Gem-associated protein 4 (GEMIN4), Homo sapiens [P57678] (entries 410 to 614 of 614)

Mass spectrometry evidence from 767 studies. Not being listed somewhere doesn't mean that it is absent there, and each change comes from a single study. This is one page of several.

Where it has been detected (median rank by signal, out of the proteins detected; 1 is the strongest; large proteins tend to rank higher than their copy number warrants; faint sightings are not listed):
aortic endothelial cells  rank 4600 of 8600 (1 study)
retinal pigment epithelium  rank 4200 of 7100 (1 study)
MD55A3 cells  rank 4400 of 7700 (1 study)
medulloblastoma tumor  rank 4600 of 8300 (1 study)
intestinal epithelial cell monolayers  rank 3700 of 5500 (1 study)
cerebral organoids  rank 4200 of 6800 (5 studies, 2600 to 4800)
SNU-387 cells  rank 4000 of 6300 (2 studies, 2900 to 5200)
liver endothelial cells  rank 4700 of 8400 (1 study)
pancreatic neuroendocrine neoplasm  rank 4300 of 7000 (1 study)
HFFF-TERT fibroblasts (Homo sapiens with human cytomegalovirus)  rank 4400 of 7300 (1 study)
white matter  rank 4400 of 6900 (1 study)
iPSC-derived microglia  rank 4300 of 6700 (2 studies)
kidney  rank 4300 of 6400 (1 study)
blood outgrowth endothelial cells  rank 4900 of 8300 (1 study)
cultured adipocytes  rank 4200 of 6000 (1 study)
EBC-1 cells  rank 4600 of 7100 (1 study)
skin tumor  rank 4400 of 6500 (1 study)
THP-1 macrophages (Homo sapiens with Vaccinia virus)  rank 4600 of 7200 (1 study)
head and neck squamous cell carcinoma tumor  rank 5200 of 9200 (1 study)
valve interstitial cells  rank 4900 of 7600 (1 study)
mammary xenograft tumor (Homo sapiens with Mus musculus)  rank 5800 of 8300 (1 study)

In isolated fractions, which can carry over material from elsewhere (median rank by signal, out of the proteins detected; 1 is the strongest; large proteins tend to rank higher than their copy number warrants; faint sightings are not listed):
HEK293 cells, polysome fractions 11-20  rank 130 of 2300 (1 study)
HEK293T cells, microsomes  rank 290 of 6400 (1 study)
HEK293 cells, polysome fractions 9-10  rank 240 of 2900 (1 study)
Jurkat cells, extracellular vesicles  rank 310 of 3600 (1 study)
U2OS cells, microtubule-enriched residue  rank 560 of 2800 (1 study)
T128 cells, cell surface  rank 580 of 2800 (1 study)
HEK293T cells, FUS droplets  rank 580 of 2400 (1 study)
HEK293F cells, sucrose cushion pellet  rank 580 of 2000 (1 study)
HEK293 cells, chromatin  rank 890 of 4500 (1 study)
HCT116 cells, nucleus  rank 640 of 2300 (1 study)
kidney organoids, cellular fraction  rank 1000 of 4100 (1 study)
IMR-90 cells, insoluble fraction  rank 1300 of 7300 (1 study)
Huh7 cells, cytoplasm  rank 1300 of 5700 (1 study)
K562 cells, NP-40-soluble fraction  rank 1300 of 5400 (1 study)
RPE1 cells, chromatin  rank 1200 of 4600 (1 study)
HEK293F cells, cytoplasm  rank 1400 of 5700 (1 study)
LAPC-4 cells, extracellular vesicles  rank 1600 of 5600 (1 study)

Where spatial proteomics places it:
nucleus  U2OS cells, NCI-H1975 cells, NCI-H2009 cells, CFBE41o- cells
high-density nucleosol, including ribosome  HCC827 cells, MCF7 cells, U251 cells

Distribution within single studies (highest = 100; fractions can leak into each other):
liver sinusoidal endothelial cells 100, hepatic stellate cells 38, hepatocytes 12, Kupffer cells 11
RKO cells 100, induced pluripotent stem cells 78, HT-29 cells 47
embryonic stem cells 100, embryoid bodies 67, foreskin fibroblasts 56
KOPN-8 cells cell surface 100, BEL-1 cells cell surface 71, REH cells cell surface 71, EBV B lymphoblastoid cells cell surface 64, down to SUP-B15 cells cell surface 18
U-937 cells 100, HL-60 cells 92, OCI-AML3 cells 92, PL-21 cells 88, down to KG-1a cells 46
A375 cells 100, SH-4 cells 65, SK-MEL-3 cells 56, RPMI-7951 cells 55, down to G-361 cells 33
HEK293T cells 100, Jurkat cells 56, CAL-33 cells 52, SK-N-AS cells 46
HEK293T cells 100, HCT116 cells 90, U2OS cells 64, RPE1 cells 47
HuH-1 cells 100, HLF cells 92, PH5CH hepatocytes 77, HuH-6 cells 74, down to PLC/PRF/5 cells 28
BLM cells 100, A431 cells 85, SK-MEL-2 cells 82, Jurkat cells 79, down to K562 cells 43
MIA PaCa-2 cells 100, PANC-1 cells 60, HPAC cells 46, Panc 10.05 cells 44, down to AsPC-1 cells 20
PH5CM-LTb1 cells 100, PH5CH-LTm cells 95, HuH-1 cells 94, HLF cells 86, down to PLC/PRF/5 cells 26
fractions of neural stem cells: cytosol 100, whole 79, nucleus 38
fractions of HEK293T cells: microsomes 100, REEP5-positive ER membrane vesicles 47, whole 35
fractions of HEK293T cells: microsomes 100, SEC61b-positive ER membrane vesicles 20, whole 20
fractions of MDA-MB-231 cells: blebbisomes 100, small extracellular vesicles 91, motile vesicles 80, large extracellular vesicles 31

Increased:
primary B cells isolated from human peripheral blood and cultured; EBV infection (2 days) vs uninfected: 2.1x (n=3)
primary B cells isolated from human peripheral blood and cultured; EBV infection (4 days) vs uninfected: 2.3x (n=3)
primary B cells isolated from human peripheral blood and cultured; EBV infection (7 days) vs uninfected: 1.9x (n=3)
primary B cells isolated from human peripheral blood and cultured; EBV infection (14 days) vs uninfected: 1.6x (n=3)
human BT-549 breast cancer cells vs human MCF-10A breast epithelial cells; BT-549 triple-negative breast cancer cells vs non-tumorigenic MCF-10A cells: 2.8x (n=9)
primary chronic lymphocytic leukemia B cells from peripheral blood of patients, cultured ex vivo; 96 h after BCR stimulation vs before stimulation: 1.9x (n=6)
human HFF-1 foreskin fibroblasts; HCMV infection (72 h) vs mock, in wild-type cells: 1.7x (n=4)
human HFF-1 foreskin fibroblasts; HCMV infection (72 h) vs mock, in ZAP knockout cells: 1.8x (n=4)
human induced pluripotent stem cells 201B7 vs human dermal fibroblasts HDF1388 in culture; iPSC 201B7 vs parental dermal fibroblasts: 3.3x (n=3)
human K029A melanoma cells; chronic BRAF-inhibitor resistant vs parental, both DMSO-treated: 1.9x (n=3)
human K562 chronic myeloid leukemia cells and their imatinib-resistant derivative ImR; imatinib-resistant ImR vs parental K562, both drug-free: 1.5x (n=4)
immune cell-depleted cell pellets (tumor, hepatocyte and stromal cells) from liver tissue of patients with hepatocellular carcinoma; hepatocellular carcinoma tumor vs adjacent non-tumorous liver: 3x (n=29)
human MDA-MB-231 breast cancer cells; actinomycin D (18 h) vs untreated: 1.7x (n=5)
human MDA-MB-231 breast cancer cells; CX-5461 (18 h) vs untreated: 1.6x (n=5)
human MDA-MB-231 breast cancer cells vs human MCF-10A breast epithelial cells; MDA-MB-231 triple-negative breast cancer cells vs non-tumorigenic MCF-10A cells: 2.5x (n=9)
human MOLM-13 acute myeloid leukemia cells; 0.5 µM decitabine vs untreated: 2.1x (n=4)
primary human myotubes differentiated in culture from skeletal muscle myoblasts in serum-free medium; IGF1 supplementation vs none, day 3 of differentiation: 2.5x (n=4)

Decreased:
human 1BR3-hTERT immortalized fibroblasts; 6 Gy irradiation (48 h) vs untreated, in PBRM1 knockout cells: 1.6x (n=2)
human 22Rv1 prostate cancer cells expressing CRISPRi; PTGES3 CRISPRi knockdown vs control sgRNA: 1.6x (n=3)
human A431 epidermoid carcinoma cells; gefitinib (48 h) vs untreated, both with control siRNA: 1.4x (n=3)
human A549 lung adenocarcinoma cells pre-treated with interferon alpha; RTCB knockout vs non-targeting control, both pre-treated with interferon alpha: 2x (n=4)
primary normal human bronchial epithelial cells (NHBE) grown in culture; SARS-CoV-2 infection vs mock, both vehicle-treated: 1.7x (n=6)
human cerebral organoids derived from stem cells; day 70 vs day 0 of differentiation: 1.5x (n=4)
human cerebral organoids derived from stem cells; day 120 vs day 0 of differentiation: 1.5x (n=4)
10-week cortical organoids differentiated from human induced pluripotent stem cells vs human induced pluripotent stem cells (UCLiOO017-A-1 line); cortical organoids (IDMA medium) vs undifferentiated iPSCs: 1.7x (n=3)
10-week cortical organoids differentiated from human induced pluripotent stem cells vs human induced pluripotent stem cells (UCLiOO017-A-1 line); cortical organoids (BrainPhys medium) vs undifferentiated iPSCs: 1.7x (n=3)
normal human dermal fibroblasts cultured in vitro; conversion into adipocyte-like cells vs non-converted fibroblasts: 6.9x (n=6)
embryoid bodies differentiated from human H9 embryonic stem cells vs human H9 embryonic stem cells; embryoid body differentiation vs undifferentiated stem cells: 1.3x (n=3)
embryoid bodies differentiated from human HS980 embryonic stem cells vs human HS980 embryonic stem cells; embryoid body differentiation vs undifferentiated stem cells: 1.5x (n=3)
human HCC827 lung adenocarcinoma cells; gefitinib-resistant HCC827/GR vs parental HCC827: 1.7x (n=3)
human HEK293T cells; NDUFB10 knockout vs wild type: 1.6x (n=3)
human HMC3 microglial cells; Torin2 (24 h) vs DMSO: 1.5x (n=3)
human HT-1080 fibrosarcoma cells; miR-940 overexpression vs control pre-miR transfection: 1.5x (n=4)
human HT29 colorectal cancer cells; PHD2 and GSTP1 double knockout vs control: 1.6x (n=3)
human hTERT RPE-1 retinal pigment epithelial cells; ionizing radiation-induced senescence vs proliferating cells: 2x (n=4)
human imBMEP-A immortalized bone marrow erythroid progenitor cells; day 7 vs day 0 of differentiation: 4.1x (n=8)
proliferative early-passage human IMR90 lung fibroblasts; serum starvation (0.01% FBS, 1 day) vs complete medium: 1.6x (n=3)
induced hepatocytes differentiated from human iPSCs in culture vs human induced pluripotent stem cells; induced hepatocytes vs iPSCs, both control: 3.9x (n=5)
human hiPSC-derived Ngn2-induced neurons vs human hiPSCs; Ngn2-induced neurons (18 days) vs hiPSCs: 2.7x (n=2)
H9 human embryonic stem cells differentiating into induced neurons by NGN2 induction; day 2 vs day 0 of neuronal differentiation: 1.4x (n=2)
H9 human embryonic stem cells differentiating into induced neurons by NGN2 induction; day 4 vs day 0 of neuronal differentiation: 1.8x (n=2)
H9 human embryonic stem cells differentiating into induced neurons by NGN2 induction; day 6 vs day 0 of neuronal differentiation: 2.3x (n=2)
H9 human embryonic stem cells differentiating into induced neurons by NGN2 induction; day 8 vs day 0 of neuronal differentiation: 2.7x (n=2); this study has 2 more such comparisons
human iPSC-derived NGN2-induced glial-free excitatory neurons (igNeurons) differentiated from iPSCs; 9 days of differentiation vs undifferentiated iPSCs: 3.7x (n=3)
human iPSC-derived NGN2-induced glial-free excitatory neurons (igNeurons) differentiated from iPSCs; day 40 neurons vs undifferentiated iPSCs: 5.5x (n=3)
human iPSC-derived cells carrying doxycycline-inducible NGN2, cultured feeder-free; day 7 of neuronal induction vs undifferentiated iPSCs: 1.7x (n=3)
human iPSC-derived cells carrying doxycycline-inducible NGN2, cultured feeder-free; day 14 of neuronal induction vs undifferentiated iPSCs: 1.7x (n=3)
human iPSC-derived cardiomyocytes; day 60 vs day 5 of maturation, wild type: 9.9x (n=3)
human iPSC-derived cardiomyocytes; day 60 vs day 5 of maturation, cTnC D65A mutant: 7.4x (n=3)
human iPSC-derived endothelial cells vs human induced pluripotent stem cells; iPSC-derived endothelial cells (day 21) vs undifferentiated iPSCs: 2.8x (n=3)
human induced pluripotent stem cells differentiated into keratinocytes in culture; day 17 of differentiation vs day 0: 3x (n=5)
human KOLF2.1J iPSCs differentiated into neurons in culture; day 7 of neuronal differentiation vs undifferentiated iPSCs: 2.3x (n=5)
human KOLF2.1J iPSCs differentiated into neurons in culture; day 10 of neuronal differentiation vs undifferentiated iPSCs: 2.9x (n=5)
human KOLF2.1J iPSCs differentiated into neurons in culture; day 14 of neuronal differentiation vs undifferentiated iPSCs: 3.9x (n=5)
human KOLF2.1J iPSCs differentiated into neurons in culture; day 21 of neuronal differentiation vs undifferentiated iPSCs: 3.6x (n=5)
human KOLF2.1J iPSCs differentiated into neurons in culture; day 28 of neuronal differentiation vs undifferentiated iPSCs: 3.5x (n=5)
human Ff-I01 iPSCs differentiated into hepatocyte-like cells in 2D culture; day 4 of differentiation vs day 0 iPSCs: 1.3x (n=2)
human Ff-I01 iPSCs differentiated into hepatocyte-like cells in 2D culture; day 7 of differentiation vs day 0 iPSCs: 1.8x (n=3)
human Ff-I01 iPSCs differentiated into hepatocyte-like cells in 2D culture; day 9 of differentiation vs day 0 iPSCs: 2x (n=3)
human Ff-I01 iPSCs differentiated into hepatocyte-like cells in 2D culture; day 11 of differentiation vs day 0 iPSCs: 2.4x (n=3); this study has 3 more such comparisons
human jejunal enteroids derived from adult stem cells; apical-out suspension culture vs Matrigel culture, both in differentiation medium for 6 days: 3.9x (n=4)
human K562 cells with SNORD127 gene inactivated; PMA vs untreated, in SNORD127-inactivated cells: 2.2x (n=3)
human K562 cells with SNORD98 gene inactivated; PMA vs untreated, in SNORD98-inactivated cells: 2x (n=4)
human K562 cells with SNORD91A gene inactivated; PMA vs untreated, in SNORD91A-inactivated cells: 2x (n=4)
immortalized human KM155C25 skeletal muscle satellite cells; differentiation day 1 (24 h) vs proliferating myoblasts (day -1): 1.4x (n=3)
immortalized human KM155C25 skeletal muscle satellite cells; differentiation day 2 (48 h) vs proliferating myoblasts (day -1): 1.4x (n=3)
immortalized human KM155C25 skeletal muscle satellite cells; differentiation day 3 (72 h) vs proliferating myoblasts (day -1): 1.5x (n=3)
immortalized human KM155C25 skeletal muscle satellite cells; differentiation day 4 (96 h) vs proliferating myoblasts (day -1): 1.4x (n=3)
human LUHMES cells differentiated towards neurons in culture; day 15 of differentiation vs day 0, wild type: 3.5x (n=3)
human MCF10A cells; TGF-β1 (10 days) vs untreated: 1.5x (n=2)
human MCF7 breast cancer cells; long-term estrogen-deprived (LTED) vs parental, both serum-starved and unstimulated: 1.6x (n=3)
human MDA-MB-231 breast cancer cells; palbociclib (7 days) vs DMSO, in serum-containing medium: 1.7x (n=2)
human MDA-MB-231 breast cancer cells; palbociclib (7 days) vs DMSO, serum-free medium for the last 24 h: 1.4x (n=3)
human MM.1S multiple myeloma cells; E14 (1 µM, 18 h) vs DMSO: 1.6x (n=4)
3D neural stem cell spheroids derived from human SBAD2 iPSCs by neural induction vs human SBAD2 induced pluripotent stem cells; day 21 neural stem cells vs day 0 iPSCs: 1.8x (n=5)
human PANC-1 pancreatic cancer cells; RMC-7977 (168 h) vs DMSO: 1.7x (n=3)
human PC3 prostate cancer cells vs human RWPE-1 benign prostate epithelial cells; PC3 prostate cancer cells vs benign RWPE-1 cells, both in MEM: 1.9x (n=3)
human ReNcell neural stem cells differentiated into neurons; day 3 vs day 0 of neuronal induction, 2D culture: 2.3x (n=2)
human ReNcell neural stem cells differentiated into neurons; day 8 vs day 0 of neuronal induction, 2D culture: 2.6x (n=2)
human ReNcell neural stem cells differentiated into neurons; day 18 vs day 0 of neuronal induction, 2D culture: 2.5x (n=2)
human ReNcell neural stem cells differentiated into neurons; day 3 vs day 0 of neuronal induction, 3D culture: 1.5x (n=2)
human RPE1 cells arrested in G1 with palbociclib; palbociclib 6 days vs 2 days: 1.4x (n=3)
human SH-SY5Y neuroblastoma cells; differentiated vs undifferentiated, wild type: 2.1x (n=3)
human SH-SY5Y neuroblastoma cells; differentiation for 10 days vs undifferentiated, wild type: 1.7x (n=3)
PMA-differentiated human THP-1 macrophages vs human THP-1 cells; PMA-differentiated M0 macrophages vs undifferentiated THP-1 monocytes: 2x (n=3)
human WI-38 fibroblast cells; aging vs control: 1.9x

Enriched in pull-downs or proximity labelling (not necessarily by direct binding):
anti-FLAG pull-downs from human 293GP cells; FLAG-RSK3 pull-down vs empty FLAG vector pull-down: 4.9x (n=3)
anti-FLAG pull-downs from human BT-12 atypical teratoid rhabdoid tumor cells; 3xFLAG-AMBRA1 pull-down vs 3xFLAG alone: 2.3x (n=5)
anti-V5 pull-downs from human COV318 ovarian cancer cells; V5-CT45 pull-down vs V5 alone: quantified only in COV318 V5-CT45 (n=3)
streptavidin pull-downs from human cells expressing miniTurbo-OPTN-GFP; biotin labeling vs no biotin, both after bafilomycin A1 pretreatment: 28x (n=4)
streptavidin pull-downs of BioID-labelled proteins from human Flp-In T-REx 293 cells; PIH1D1 BioID vs EGFP BioID, with FBS: 2.1x (n=3)
streptavidin pull-downs of BioID-labelled proteins from human Flp-In T-REx 293 cells; RPAP3 BioID vs EGFP BioID, with FBS: 2.3x (n=3)
BioID proximity-labeling pull-downs from human Flp-In T-REx 293 cells; BirA-ADAR1 p110 vs BirA-GFP, both poly(I:C) treated: quantified only in p110 poly(I:C) (n=3)
streptavidin pull-downs of biotinylated proteins from human HAP1 cells; TurboID-PARP7 pull-down vs parental cells without TurboID: 8.8x (n=3)
anti-DDX5 immunoprecipitates from human HCT116 cells; DDX5 IP vs IgG IP, mock-infected: quantified only in Mock DDX5 (n=2)
anti-FLAG pull-downs from human HEK293 cells transfected with FLAG-tagged constructs; FLAG-POLR3B wild type pull-down vs empty FLAG vector, both with riluzole: quantified only in WT riluzole (n=3)
immunoprecipitates from human HEK293 cells expressing mouse FAME; FAME immunoprecipitation vs negative control immunoprecipitation: 2.5x (n=6)
anti-GFP pull-downs from human HEK293 cells infected with ASFV; GFP-MGF360-21R pull-down vs GFP alone: quantified only in MGF360-21R (n=3)
streptavidin pull-downs of probe-labelled HEK293 cell lysate; alkyne probe ABP816 pull-down vs DMSO: 3.9x (n=3)
anti-GFP co-IPs from human HEK293T cells expressing eGFP-tagged proteins; wild-type eGFP-FUS co-IP vs FLAG-eGFP control co-IP: quantified only in WT FUS (n=3)
anti-GFP co-IPs from human HEK293T cells expressing eGFP-tagged proteins; P525L eGFP-FUS co-IP vs FLAG-eGFP control co-IP: quantified only in P525L FUS (n=3)
streptavidin pull-downs from human HEK293T cells transiently expressing BirA* fusion proteins; BirA*-CoREST1 pull-down vs BirA*-NLS: 2.2x (n=3)
streptavidin pull-downs from human HEK293T cells transiently expressing BirA* fusion proteins; BirA*-PHF21A pull-down vs BirA*-NLS: 3x (n=3)
Strep-Tactin pull-downs from human HEK293T cell lysate; ubiquitin pull-down vs empty beads: 3.4x (n=3)
Strep-Tactin pull-downs from human HEK293T whole cell extract; Strep-tagged ubiquitin pull-down vs empty beads: 3.5x (n=3)
Virotrap anti-FLAG pull-downs of particles from human HEK293T cells; full-length NTR protein bait vs eDHFR control bait: 2.2x (n=3)
Virotrap anti-FLAG pull-downs of particles from human HEK293T cells; NTR proteoform bait vs eDHFR control bait: 2.5x (n=3)
human 293T cells expressing APEX2 alone or APEX2-tagged ER exit site components; APEX2-SEC12 vs APEX2 alone, in parental cells: quantified only in PAR SEC12 (n=4)
human 293T cells expressing APEX2 alone or APEX2-tagged ER exit site components; APEX2-SEC13 vs APEX2 alone, in parental cells: quantified only in PAR SEC13 (n=4)
human 293T cells expressing APEX2 alone or APEX2-tagged ER exit site components; APEX2-SEC23B vs APEX2 alone, in parental cells: quantified only in PAR SEC23B (n=4)
human 293T cells expressing APEX2 alone or APEX2-tagged ER exit site components; APEX2-SEC24A vs APEX2 alone, in parental cells: quantified only in PAR SEC24A (n=4)
human 293T cells expressing APEX2 alone or APEX2-tagged ER exit site components; APEX2-SEC31A vs APEX2 alone, in parental cells: quantified only in PAR SEC31A (n=4)
anti-GFP pull-downs from human HEK293T cells transiently expressing split-Venus fragments; FAM134C homodimer pull-down vs Venus fragments alone: quantified only in FAM134C homodimer (n=3)
streptavidin pull-downs of biotinylated proteins from human HEK293T cells expressing miniTurbo fusions; ZNF746 miniTurbo pull-down (DMSO) vs NLS-miniTurbo control: quantified only in ZNF746 DMSO (n=3)
immunoprecipitates from human HEK293T cells; anti-GFP vs anti-IgG pull-down, cells expressing GFP: 2.3x (n=3)
immunoprecipitates from human HEK293T cells; anti-GFP vs anti-IgG pull-down, cells expressing GFP-SPP: 3x (n=3)
immunoprecipitates from human HEK293T cells; anti-GFP vs anti-IgG pull-down, cells expressing mRFP-Q74 and GFP: quantified only in anti-GFP, Q74+GFP (n=3)
immunoprecipitates from human HEK293T cells; anti-GFP vs anti-IgG pull-down, cells expressing mRFP-Q74 and GFP-SPP: quantified only in anti-GFP, Q74+SPP (n=3)
anti-GFP pull-downs from human HEK293T cells transfected with GFP constructs; BBS4-GFP pull-down vs GFP alone: quantified only in BBS4 bait (n=4)
anti-GFP pull-downs from human HEK293T cells transfected with GFP constructs; BBS6-GFP pull-down vs GFP alone: quantified only in BBS6 bait (n=4)
anti-FLAG pull-downs from human LS174T colon epithelial cells; IRE1α-FLAG pull-down vs control without transgene: 4.6x (n=3)
anti-GFP pull-downs from human MCF-7 cells overexpressing GFP-tagged proteins vs anti-GFP pull-downs from human MCF-7 cells overexpressing GFP; GFP-TSPN6 pull-down vs GFP alone: 2.7x (n=4)
anti-GFP pull-downs from human MDA-MB-231 cells expressing SRSF7-GFP vs anti-GFP pull-downs from human MDA-MB-231 cells expressing GFP; SRSF7-GFP pull-down vs GFP alone, both with DMSO-free untreated cells: 16x (n=4)
RNA pull-downs from differentiated primary human skeletal muscle myotubes; TMEM9B-AS1 RNA pull-down vs negative control RNA pull-down: quantified only in TMEM9B-AS1 RNA (n=3)
anti-V5 pull-downs from human OVCAR5 ovarian cancer cells; V5-CT45 pull-down vs V5 alone: 6.1x (n=3)
streptavidin pull-downs of biotinylated proteins from human RPE1 cells stably expressing mCherry-p62; miniTurbo-mCherry-p62 proximity labelling vs mCherry-p62 without miniTurbo: 3.3x (n=4)
anti-Flag pull-downs from human SW620 colorectal cancer cells; SLAP-Flag pull-down vs control pull-down: 12x (n=3)
nucleic acid affinity pull-downs from lysates of human THP-1 cells; 5' cap0 ssRNA vs 5' hydroxyl ssRNA: quantified only in ssRNA-CAP0 (n=3)
nucleic acid affinity pull-downs from lysates of human THP-1 cells; 5' cap1 ssRNA vs 5' hydroxyl ssRNA: quantified only in ssRNA-CAP1 (n=3)
nucleic acid affinity pull-downs from lysates of human THP-1 cells; 5' cap0 dsRNA vs 5' hydroxyl dsRNA: quantified only in dsRNA-CAP0 (n=4)
anti-FLAG pull-downs from human U2OS cells overexpressing N-terminally FLAG-tagged constructs; FLAG-MRG15 wild type pull-down vs empty vector, no UV: 10x (n=2)
anti-ARID1A co-immunoprecipitations from human UROtsa urothelial cells; ARID1A antibody pull-down vs IgG control: 68x (n=3)

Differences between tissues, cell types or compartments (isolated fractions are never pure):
conditioned medium of human DiFi colorectal cancer cells; supermeres vs extracellular vesicle pellet, 3D culture: quantified only in EV pellet 3D (n=3)
Homo sapiens; fibroblasts vs iPSCs: 1.7x lower (n=3)
Homo sapiens; foreskin fibroblasts vs H9 embryonic stem cells: 1.5x lower (n=3)
Homo sapiens; foreskin fibroblasts vs HS980 embryonic stem cells: 1.8x lower (n=3)
Homo sapiens foreskin fibroblasts; nuclear vs cytoplasmic fraction, mock-infected: 1.8x higher (n=3)
human HEK293T cells expressing cleavable epitope-tagged REEP5; microsomes vs cell lysate: 2.7x higher (n=3)
human HEK293T cells expressing cleavable epitope-tagged SEC61b; microsomes vs cell lysate: 4.8x higher (n=3)
Homo sapiens; HT-29 cells vs iPSCs: 1.6x lower (n=3)
Homo sapiens; HUVECs vs iPSCs: 1.8x lower (n=3)
Homo sapiens; liver sinusoidal endothelial cells vs hepatocytes: 6.5x higher (n=3)
human neural stem cells; nucleus vs whole cell input: 2.1x lower (n=4)
human neural stem cells; nucleus vs cytosol: 2.6x lower (n=4)

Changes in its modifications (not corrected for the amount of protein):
S205 phosphorylation (P57678): human ML-1 cells; 10% serum (10 min) vs untreated: 7.1x lower (n=4)
T84 phosphorylation (P57678): human BL-2 Burkitt lymphoma cells; 30 min anti-IgM stimulation vs unstimulated, both with DMSO solvent: 1.6x higher (n=2)
Y284 phosphotyrosine (P57678): human TMD8 lymphoma cells expressing BTK; BTK L528W vs wild-type BTK, both DMSO-treated: 1.9x lower (n=2)
Y284 phosphotyrosine (P57678): human TMD8 lymphoma cells expressing BTK; pirtobrutinib vs DMSO in wild-type BTK cells: 1.7x lower (n=2)
Y284 phosphotyrosine (P57678): human TMD8 lymphoma cells expressing BTK; pirtobrutinib vs DMSO in BTK L528W cells: 1.5x lower (n=3)